## RPL26B (Large ribosomal subunit protein uL24B) in Saccharomyces cerevisiae

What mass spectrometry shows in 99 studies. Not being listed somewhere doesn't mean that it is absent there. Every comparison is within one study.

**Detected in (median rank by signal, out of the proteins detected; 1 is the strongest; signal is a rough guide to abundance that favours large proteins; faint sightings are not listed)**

• cultured cells	rank 130 of 2800 (82 studies, middle half 61 to 300)
• colonies	rank 360 of 2500 (1 study)

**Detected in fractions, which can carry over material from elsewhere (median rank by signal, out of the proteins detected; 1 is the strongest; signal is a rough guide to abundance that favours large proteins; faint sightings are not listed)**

• cultured cells, 78,000 g pellet	rank 18 of 2800 (1 study)
• cultured cells, 24,000 g pellet	rank 27 of 3400 (1 study)
• cultured cells, 12,000 g pellet	rank 32 of 3600 (1 study)
• cultured cells, 1,000 g pellet	rank 41 of 3900 (1 study)
• cultured cells, 6,000 g pellet	rank 44 of 4000 (1 study)
• cultured cells, 3,000 g pellet	rank 49 of 3900 (1 study)
• cultured cells, cytosol	rank 43 of 2600 (1 study)
• cultured cells, insoluble fraction	rank 59 of 3000 (2 studies, 33 to 85)
• cultured cells, soluble fraction	rank 50 of 1800 (3 studies, 43 to 78)
• cultured cells, nucleus	rank 120 of 3400 (2 studies, 47 to 190)
• cultured cells, ribosomes	rank 120 of 1900 (1 study)
• cultured cells, pellet fraction (high molecular weight complexes)	rank 88 of 830 (1 study)
• cultured cells, chromatin	rank 260 of 4300 (2 studies, 93 to 430)
• cultured cells, mitochondria	rank 250 of 2900 (4 studies, 86 to 600)
• cultured cells, polysome fraction F3	rank 160 of 840 (1 study)
• cultured cells, polysome fraction F4	rank 160 of 810 (1 study)
• cultured cells, heavy polysome fraction F5	rank 150 of 680 (1 study)
• cultured cells, monosome fraction F1	rank 200 of 1000 (1 study)
• cultured cells, crude membranes	rank 400 of 3500 (1 study)
• cultured cells, polysome fraction F2 (disomes)	rank 210 of 920 (1 study)

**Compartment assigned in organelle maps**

• ribosome	yeast cells

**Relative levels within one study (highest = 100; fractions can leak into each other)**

• fractions of cultured cells: crude membranes 100, whole 44, ER membranes, Rtn1 immunoisolation 22, carbonate-washed membranes 14
• fractions of cultured cells: 100 kDa filter retentate 100, 30 kDa filter retentate 5, 50 kDa filter retentate 3
• fractions of cultured cells: 78,000 g pellet 100, 24,000 g pellet 35, cytosol 28, 12,000 g pellet 23, down to 6,000 g pellet 15

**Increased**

• Saccharomyces cerevisiae cells; 42 °C for 60 min vs 25 °C, wild type: 1.7-fold (n=3)
• sucrose gradient fractions of formaldehyde-crosslinked cytoplasmic extracts from Saccharomyces cerevisiae BY4741 cells; 0.45 mM H2O2 (15 min) vs untreated, monosome fraction: 2.9-fold (n=4)
• sucrose gradient fractions of formaldehyde-crosslinked cytoplasmic extracts from Saccharomyces cerevisiae BY4741 cells; 10 mM 3-AT (15 min) vs untreated, monosome fraction: 5.6-fold (n=4)

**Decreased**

• wild-type Saccharomyces cerevisiae cells grown in SCD medium; tunicamycin (4 h) vs untreated: 2-fold (n=4)
• wild-type Saccharomyces cerevisiae cells grown in SCD medium; tunicamycin (4 h) vs untreated, in rpn4 deletion cells: 1.6-fold (n=4)
• Saccharomyces cerevisiae chemostat cultures at dilution rate 0.2 per hour; nitrogen limitation (C/N 30) vs carbon limitation: 1.4-fold (n=2)
• Saccharomyces cerevisiae chemostat cultures at dilution rate 0.2 per hour; nitrogen limitation (C/N 50) vs carbon limitation: 1.8-fold (n=2)
• Saccharomyces cerevisiae cells grown in synthetic complete glucose medium; ups1Δ vs wild type: 1.6-fold (n=4)
• Saccharomyces cerevisiae cells; 42 °C for 60 min vs 25 °C, Hsf1-depleted Msn2/4-deleted cells: 2.4-fold (n=3)
• Saccharomyces cerevisiae cells; Hsf1 depletion with Msn2/Msn4 deletion vs wild type, at 37 °C for 60 min: 1.8-fold (n=3)
• whole-cell homogenate of Saccharomyces cerevisiae (strain SSY122) cells grown in SCD medium; 8 mM DTT (2 h) vs untreated: 2.1-fold (n=3)
• Saccharomyces cerevisiae cells; ethanol vs glucose as carbon source, wild type: 1.6-fold (n=4)

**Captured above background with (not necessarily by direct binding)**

• anti-Myc pull-downs from Saccharomyces cerevisiae cells; Myc-tagged wild-type Stm1 pull-down vs control pull-down: 46-fold (n=3)
• anti-Myc pull-downs from Saccharomyces cerevisiae cells; Myc-tagged N-terminal deletion Stm1 pull-down vs control pull-down: 35-fold (n=3)
• anti-c-Myc pull-downs from Saccharomyces cerevisiae cells treated with cycloheximide; Stm1 pull-down vs GFP control pull-down: 66-fold (n=3)
• anti-c-Myc pull-downs from Saccharomyces cerevisiae cells treated with cycloheximide; Stm1 deltaIDR pull-down vs GFP control pull-down: 43-fold (n=3)
• TAP pull-downs from Saccharomyces cerevisiae BY4741 cells grown in YPD; Prp43-TAP pull-down vs untagged control pull-down: 8.3-fold (n=4)

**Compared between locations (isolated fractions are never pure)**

• high-speed sedimentation fractions of cross-linked lysate of Saccharomyces cerevisiae cells expressing Myc-tagged Tpk3; pellet vs supernatant fraction, unstressed: 2.3-fold lower (n=3)
• Saccharomyces cerevisiae cells expressing Elo3 bait grown in SCD complete medium; Elo3-isolated ER membranes vs whole cell lysate: 16-fold lower (n=3)
• Saccharomyces cerevisiae cells expressing Rtn1 bait grown in SCD complete medium; Rtn1-isolated ER membranes vs whole cell lysate: 14-fold lower (n=3)